# NCU11357 – Pre-mRNA-processing factor 19, Neurospora crassa [A7UWZ9]

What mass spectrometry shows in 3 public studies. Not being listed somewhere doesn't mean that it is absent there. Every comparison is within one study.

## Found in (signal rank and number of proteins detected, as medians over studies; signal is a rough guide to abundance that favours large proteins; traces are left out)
conidia — no. 1000 of 3600 (1 study)
mycelium — no. 1300 of 3600 (1 study)
cultured cells — no. 1200 of 3200 (2 studies)